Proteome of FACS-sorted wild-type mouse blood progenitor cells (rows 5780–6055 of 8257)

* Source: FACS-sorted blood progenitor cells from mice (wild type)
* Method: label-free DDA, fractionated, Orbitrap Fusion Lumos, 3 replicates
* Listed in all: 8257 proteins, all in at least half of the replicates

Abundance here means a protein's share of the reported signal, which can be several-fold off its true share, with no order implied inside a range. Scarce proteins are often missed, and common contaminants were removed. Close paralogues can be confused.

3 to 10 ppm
Gene name	Protein id	Protein
1700017B05Rik	Q3TEI4	Uncharacterized protein C15orf39 homolog
1810009N02Rik	Q9D927	Uncharacterized protein
A630001G21Rik	Q3UTB2	RIKEN cDNA A630001G21 gene
Abca2	P41234	ATP-binding cassette sub-family A member 2
Abl2	Q4JIM5	Tyrosine-protein kinase ABL2
Abraxas1	Q8BPZ8	BRCA1-A complex subunit Abraxas 1
Accs	A2AIG8	1-aminocyclopropane-1-carboxylate synthase-like protein 1
Acd	Q5EE38	Adrenocortical dysplasia protein
Aen	Q9CZI9	Apoptosis-enhancing nuclease
Ak4	Q9WUR9	Adenylate kinase 4, mitochondrial
Ak6	Q8VCP8	Adenylate kinase isoenzyme 6
Alg8	Q6P8H8	Dolichyl pyrophosphate Glc1Man9GlcNAc2 alpha-1,3-glucosyltransferase
Ambra1	A2AH22	Activating molecule in BECN1-regulated autophagy protein 1
Anapc16	Q9CPV2	Anaphase-promoting complex subunit 16
Ank1	Q02357	Ankyrin-1
Ankrd46	Q8BTZ5	Ankyrin repeat domain-containing protein 46
Antkmt	Q501J2	Adenine nucleotide translocase lysine N-methyltransferase
Apc	Q61315	Adenomatous polyposis coli protein
Arhgap19	Q8BRH3	Rho GTPase-activating protein 19
Arhgap23	Q69ZH9	Rho GTPase-activating protein 23
Armcx4	E9PWM3	Armadillo repeat containing, X-linked 4
Arsa	P50428	Arylsulfatase A
Asnsd1	Q8BFS9	Asparagine synthetase domain-containing protein 1
Asxl2	Q8BZ32	Putative Polycomb group protein ASXL2
Atg101	Q9D8Z6	Autophagy-related protein 101
Bag3	Q9JLV1	BAG family molecular chaperone regulator 3
Banp	Q8VBU8	Protein BANP
Bloc1s1	O55102	Biogenesis of lysosome-related organelles complex 1 subunit 1
Bloc1s6	Q9R0C0	Biogenesis of lysosome-related organelles complex 1 subunit 6
Braf	P28028	Serine/threonine-protein kinase B-raf
Bst2	Q8R2Q8	Bone marrow stromal antigen 2
Btbd9	Q8C726	BTB/POZ domain-containing protein 9
Camsap2	Q8C1B1	Calmodulin-regulated spectrin-associated protein 2
Caskin2	Q8VHK1	Caskin-2
Cbfa2t2	O70374	Protein CBFA2T2
Cbx8	Q9QXV1	Chromobox protein homolog 8
Ccnt2	Q7TQK0	Cyclin-T2
Cdc42ep4	Q9JM96	Cdc42 effector protein 4
Cdc42se2	Q8BGH7	CDC42 small effector protein 2
Cdc6	O89033	Cell division control protein 6 homolog
Cdipt	Q8VDP6	CDP-diacylglycerol--inositol 3-phosphatidyltransferase
Cebpd	Q00322	CCAAT/enhancer-binding protein delta
Cenpp	Q9CZ92	Centromere protein P
Cep120	Q7TSG1	Centrosomal protein of 120 kDa
Cep68	Q8C0D9	Centrosomal protein of 68 kDa
Cep72	Q9D3R3	Centrosomal protein of 72 kDa
Cep78	Q6IRU7	Centrosomal protein of 78 kDa
Chkb	O55229	Choline/ethanolamine kinase
Churc1	Q6DG52	Protein Churchill
Coq4	Q8BGB8	Ubiquinone biosynthesis protein COQ4 homolog, mitochondrial
Crcp	O35427	DNA-directed RNA polymerase III subunit RPC9
Csad	Q9DBE0	Cysteine sulfinic acid decarboxylase
Ctnnb1	Q02248	Catenin beta-1
Cyth1	Q9QX11	Cytohesin-1
Daam1	Q8BPM0	Disheveled-associated activator of morphogenesis 1
Dcaf11	Q91VU6	DDB1- and CUL4-associated factor 11
Ddrgk1	Q80WW9	DDRGK domain-containing protein 1
Dennd1a	Q8K382	DENN domain-containing protein 1A
Derl1	Q99J56	Derlin-1
Derpc	P0CG14	Decreased expression in renal and prostate cancer protein
Dnaaf2	Q8BPI1	Protein kintoun
Dnajc16	Q80TN4	DnaJ homolog subfamily C member 16
Donson	Q9QXP4	Protein downstream neighbor of Son
Dusp11	Q6NXK5	RNA/RNP complex-1-interacting phosphatase
Dym	Q8CHY3	Dymeclin
E2f3	O35261	Transcription factor E2F3
Edem2	Q8BJT9	ER degradation-enhancing alpha-mannosidase-like protein 2
Eef2kmt	Q3UZW7	Protein-lysine N-methyltransferase EEF2KMT
Ehhadh	Q9DBM2	Peroxisomal bifunctional enzyme
Eif2ak3	Q9Z2B5	Eukaryotic translation initiation factor 2-alpha kinase 3
Eif4e3	Q9DBB5	Eukaryotic translation initiation factor 4E type 3
Elf4	Q9Z2U4	ETS-related transcription factor Elf-4
En2	P09066	Homeobox protein engrailed-2
Enpp4	Q8BTJ4	Bis(5'-adenosyl)-triphosphatase enpp4
Eurl	Q9D7G4	Protein EURL homolog
Exo1	Q9QZ11	Exonuclease 1
Exoc3l2	D3YUP5	Exocyst complex component 3-like 2
Fam117b	Q3U3E2	Protein FAM117B
Fam120c	Q8C3F2	Constitutive coactivator of PPAR-gamma-like protein 2
Fbh1	Q8K2I9	F-box DNA helicase 1
Fbxo11	Q7TPD1	F-box only protein 11
Fdx2	Q9CPW2	Ferredoxin-2, mitochondrial
Fkbp9	Q9Z247	Peptidyl-prolyl cis-trans isomerase FKBP9
Foxm1	O08696	Forkhead box protein M1
Fundc1	Q9DB70	FUN14 domain-containing protein 1
Gan	Q8CA72	Gigaxonin
Gata2	O09100	Endothelial transcription factor GATA-2
Gatc	Q8CBY0	Glutamyl-tRNA(Gln) amidotransferase subunit C, mitochondrial
Ggps1	Q9WTN0	Geranylgeranyl pyrophosphate synthase
Gid4	Q9CPY6	Glucose-induced degradation protein 4 homolog
Gimap8	Q75N62	GTPase IMAP family member 8
Gimap9	G3X987	GTPase IMAP family member 9
Gna15	P30678	Guanine nucleotide-binding protein subunit alpha-15
Gnptab	Q69ZN6	N-acetylglucosamine-1-phosphotransferase subunits alpha/beta
Golga1	Q9CW79	Golgin subfamily A member 1
Golt1b	Q9CR60	Vesicle transport protein GOT1B
Gpat4	Q8K2C8	Glycerol-3-phosphate acyltransferase 4
Gprasp1	Q5U4C1	G-protein coupled receptor-associated sorting protein 1
Hck	P08103	Tyrosine-protein kinase HCK
Hdac5	Q9Z2V6	Histone deacetylase 5
Hvcn1	Q3U2S8	Voltage-gated hydrogen channel 1
Id1	P20067	DNA-binding protein inhibitor ID-1
Ifi30	Q9ESY9	Gamma-interferon-inducible lysosomal thiol reductase
Igsf8	Q8R366	Immunoglobulin superfamily member 8
Igtp	Q9DCE9	Immunity-related GTPase family M protein 3
Ino80e	D3Z3H0	INO80 complex subunit E
Itfg2	Q91WI7	KICSTOR complex protein ITFG2
Jmy	Q9QXM1	Junction-mediating and -regulatory protein
Kbtbd2	G3X9X1	Kelch repeat and BTB domain-containing protein 2
Kbtbd4	Q8R179	Kelch repeat and BTB domain-containing protein 4
Kiaa2013	Q91X21	Uncharacterized protein KIAA2013
Kif16b	B1AVY7	Kinesin-like protein KIF16B
Kif1b	Q60575	Kinesin-like protein KIF1B
Klf13	Q9JJZ6	Krueppel-like factor 13
Klf16	P58334	Krueppel-like factor 16
Klhdc2	Q4G5Y1	Kelch domain-containing protein 2
Lcn2	P11672	Neutrophil gelatinase-associated lipocalin
Ldlr	P35951	Low-density lipoprotein receptor
Lin9	Q8C735	Protein lin-9 homolog
Lipt1	Q8VCM4	Lipoyl amidotransferase LIPT1, mitochondrial
Lmo4	P61969	LIM domain transcription factor LMO4
Lmtk2	Q3TYD6	Serine/threonine-protein kinase LMTK2
Lrrc14	Q8VC16	Leucine-rich repeat-containing protein 14
Lrrc58	Q3UGP9	Leucine-rich repeat-containing protein 58
Mad2l1bp	Q9DCX1	MAD2L1-binding protein
Mafk	Q61827	Transcription factor MafK
Man2a2	Q8BRK9	Alpha-mannosidase 2x
Map3k11	Q80XI6	Mitogen-activated protein kinase kinase kinase 11
Mapkap1	Q8BKH7	Target of rapamycin complex 2 subunit MAPKAP1
Mastl	Q8C0P0	Serine/threonine-protein kinase greatwall
Mbip	Q99LQ1	MAP3K12-binding inhibitory protein 1
Mbnl2	Q8C181	Muscleblind-like protein 2
Mcm9	Q2KHI9	DNA helicase MCM9
Mcph1	Q7TT79	Microcephalin
Mcrip2	Q9CQB2	MAPK regulated corepressor interacting protein 2
Med13l	Q6JPI3	Mediator of RNA polymerase II transcription subunit 13-like
Med19	Q8C1S0	Mediator of RNA polymerase II transcription subunit 19
Mettl4	Q3U034	N(6)-adenine-specific methyltransferase METTL4
Mettl5	Q8K1A0	rRNA N(6)-adenosine-methyltransferase METTL5
Mgat5	Q8R4G6	Alpha-1,6-mannosylglycoprotein 6-beta-N-acetylglucosaminyltransferase A
Mid1ip1	Q9CQ20	Mid1-interacting protein 1
Midn	Q3TPJ7	Midnolin
Mier3	Q3UHF3	Mesoderm induction early response protein 3
Milr1	Q3TB92	Allergin-1
Mis18a	Q9CZJ6	Protein Mis18-alpha
Mitd1	Q8VDV8	MIT domain-containing protein 1
Mmrn1	B2RPV6	Multimerin-1
Mnt	O08789	Max-binding protein MNT
Mrtfa	Q8K4J6	Myocardin-related transcription factor A
Msrb1	Q9JLC3	Methionine-R-sulfoxide reductase B1
Mtm1	Q9Z2C5	Myotubularin
Mtmr14	Q8VEL2	Phosphatidylinositol-3,5-bisphosphate 3-phosphatase MTMR14
Mtmr4	Q91XS1	Phosphatidylinositol-3,5-bisphosphate 3-phosphatase MTMR4
Mzt2	Q9CQ25	Mitotic-spindle organizing protein 2
Naprt	Q8CC86	Nicotinate phosphoribosyltransferase
Ndor1	A2AI05	NADPH-dependent diflavin oxidoreductase 1
Ndufaf4	Q9D1H6	NADH dehydrogenase [ubiquinone] 1 alpha subcomplex assembly factor 4
Ndufaf5	A2APY7	Arginine-hydroxylase NDUFAF5, mitochondrial
Nf2	P46662	Merlin
Nkapd1	E9PUQ3	NKAP domain containing 1
Nrbf2	Q8VCQ3	Nuclear receptor-binding factor 2
Nudt14	Q9D142	Uridine diphosphate glucose pyrophosphatase NUDT14
Ofd1	Q80Z25	Centriole and centriolar satellite protein OFD1
Paat	Q9D2Q3	ATPase PAAT
Pank2	Q7M753	Pantothenate kinase 2, mitochondrial
Papolg	Q6PCL9	Poly(A) polymerase gamma
Pcdhb14	Q6PB90	Protocadherin beta-14
Pcgf1	Q8R023	Polycomb group RING finger protein 1
Pdcd2l	Q8C5N5	Programmed cell death protein 2-like
Pde4dip	Q80YT7	Myomegalin
Pdss2	Q33DR3	All trans-polyprenyl-diphosphate synthase PDSS2
Phc2	Q9QWH1	Polyhomeotic-like protein 2
Pheta2	Q14B98	Sesquipedalian-2
Pigx	Q99LV7	GPI alpha-1,4-mannosyltransferase I, stabilizing subunit
Pik3r2	O08908	Phosphatidylinositol 3-kinase regulatory subunit beta
Pja2	Q80U04	E3 ubiquitin-protein ligase Praja-2
Plekhf1	Q3TB82	Pleckstrin homology domain-containing family F member 1
Plin2	P43883	Perilipin-2
Ppfibp1	Q8C8U0	Liprin-beta-1
Pphln1	Q8K2H1	Periphilin-1
Ppm1d	Q9QZ67	Protein phosphatase 1D
Ppp1r12b	Q8BG95	Protein phosphatase 1 regulatory subunit 12B
Ppp1r13b	Q62415	Apoptosis-stimulating of p53 protein 1
Ppp6r2	Q8R3Q2	Serine/threonine-protein phosphatase 6 regulatory subunit 2
Prdm15	E9Q8T2	PR domain zinc finger protein 15
Prg3	Q9JL95	Proteoglycan 3
Prkcb	P68404	Protein kinase C beta type
Prxl2a	Q9CYH2	Peroxiredoxin-like 2A
Psen1	P49769	Presenilin-1
Ptpn9	O35239	Tyrosine-protein phosphatase non-receptor type 9
Ptrhd1	D3Z4S3	Putative peptidyl-tRNA hydrolase PTRHD1
Pyhin1/Ifi214	Q8BV49	Pyrin and HIN domain-containing protein 1
Ranbp6	Q8BIV3	Ran-binding protein 6
Rapgef1	Q91ZZ2	CRK SH3-binding GNRP
Raph1	F2Z3U3	Ras association (RalGDS/AF-6) and pleckstrin homology domains 1
Rassf5	Q5EBH1	Ras association domain-containing protein 5
Rbmx2	Q8R0F5	RNA-binding motif protein, X-linked 2
Rcbtb1	Q6NXM2	RCC1 and BTB domain-containing protein 1
Rcn3	A0A1B0GR19	Reticulocalbin-3
Rfwd3	Q8CIK8	E3 ubiquitin-protein ligase RFWD3
Rfx5	Q9JL61	DNA-binding protein Rfx5
Rnaseh1	O70338	Ribonuclease H1
Rpusd4	Q9CWX4	Pseudouridylate synthase RPUSD4, mitochondrial
Rrn3	B2RS91	RNA polymerase I-specific transcription initiation factor RRN3
Rtkn	Q8C6B2	Rhotekin
Runx2	Q08775	Runt-related transcription factor 2
Samd4b	Q80XS6	Protein Smaug homolog 2
Scrn3	Q3TMH2	Secernin-3
Sdf2	Q9DCT5	Stromal cell-derived factor 2
Sell	P18337	L-selectin
Serpinb6	Q60854	Serpin B6
Sgo1	Q9CXH7	Shugoshin 1
Sharpin	Q91WA6	Sharpin
Sin3b	Q62141	Paired amphipathic helix protein Sin3b
Sipa1l1	Q8C0T5	Signal-induced proliferation-associated 1-like protein 1
Slc25a45	Q8CFJ7	Solute carrier family 25 member 45
Slc25a51	Q5HZI9	Mitochondrial nicotinamide adenine dinucleotide transporter SLC25A51
Slc27a4	Q91VE0	Long-chain fatty acid transport protein 4
Slc29a1	Q9JIM1	Equilibrative nucleoside transporter 1
Smg5	Q6ZPY2	Nonsense-mediated mRNA decay factor SMG5
Spata13	Q5DU57	Spermatogenesis-associated protein 13
Spta1	P08032	Spectrin alpha chain, erythrocytic 1
Srf	Q9JM73	Serum response factor
Ssbp3	Q9D032	Single-stranded DNA-binding protein 3
St8sia4	Q64692	CMP-N-acetylneuraminate-poly-alpha-2,8-sialyltransferase
Stard4	Q99JV5	StAR-related lipid transfer protein 4
Stx6	Q9JKK1	Syntaxin-6
Stxbp1	O08599	Syntaxin-binding protein 1
Suox	Q8R086	Sulfite oxidase, mitochondrial
Svbp	Q99LQ4	Small vasohibin-binding protein
Syce2	Q505B8	Synaptonemal complex central element protein 2
Tbc1d31	Q6NXY1	TBC1 domain family member 31
Tbcel	Q8C5W3	Tubulin-specific chaperone cofactor E-like protein
Tdrkh	Q80VL1	Tudor and KH domain-containing protein
Tead1	P30051	Transcriptional enhancer factor TEF-1
Tgfbrap1	Q3UR70	Transforming growth factor-beta receptor-associated protein 1
Thap4	Q6P3Z3	Peroxynitrite isomerase THAP4
Timmdc1	Q8BUY5	Complex I assembly factor TIMMDC1, mitochondrial
Tmem131l	Q3U3D7	Transmembrane protein 131-like
Tmem259	Q8CIV2	Membralin
Tmem70	Q921N7	Transmembrane protein 70, mitochondrial
Tmem87a	Q8BXN9	Transmembrane protein 87A
Tnip2	Q99JG7	TNFAIP3-interacting protein 2
Tnrc18	Q80WC3	Trinucleotide repeat-containing gene 18 protein
Tpk1	Q9R0M5	Thiamine pyrophosphokinase 1
Trappc6b	Q9D289	Trafficking protein particle complex subunit 6B
Trpc4ap	Q9JLV2	Short transient receptor potential channel 4-associated protein
Trub2	Q91WG3	Pseudouridylate synthase TRUB2, mitochondrial
Tsc22d3	Q9Z2S7	TSC22 domain family protein 3
Ttc7b	E9Q6P5	Tetratricopeptide repeat protein 7B
Ttyh3	Q6P5F7	Protein tweety homolog 3
Twnk	Q8CIW5	Twinkle mtDNA helicase
Txnip	Q8BG60	Thioredoxin-interacting protein
Tyk2	Q9R117	Non-receptor tyrosine-protein kinase TYK2
Tyw5	A2RSX7	tRNA wybutosine-synthesizing protein 5
Ubxn2b	Q0KL01	UBX domain-containing protein 2B
Usp33	Q8R5K2	Ubiquitin carboxyl-terminal hydrolase 33
Usp37	Q8C0R0	Ubiquitin carboxyl-terminal hydrolase 37
Vcpkmt	Q8C436	Protein N-lysine methyltransferase METTL21D
Wdr41	Q3UDP0	WD repeat-containing protein 41
Wls	Q6DID7	Protein wntless homolog
Wnk2	Q3UH66	Serine/threonine-protein kinase WNK2
Wwc2	Q6NXJ0	Protein WWC2
Xiap	Q60989	E3 ubiquitin-protein ligase XIAP
Ypel5	P62700	Protein yippee-like 5
Zbtb12	Q9Z150	Zinc finger and BTB domain containing 12
Zbtb2	Q3V3W4	Zinc finger and BTB domain containing 2
Zdhhc5	Q8VDZ4	Palmitoyltransferase ZDHHC5
Zfand2b	Q91X58	AN1-type zinc finger protein 2B
Zfp26	P10076	Zinc finger protein 26
Zfp358	Q6PI88	Zinc finger protein 358
Zfp729a	Q4QQP3	Zinc finger protein 729a
Zfp869	Q9DC47	Zinc finger protein 869
Zmiz2	Q8CIE2	Zinc finger MIZ domain-containing protein 2
Znf428	Q8C1M2	Zinc finger protein 428
Znhit2	Q9QY66	Zinc finger HIT domain-containing protein 2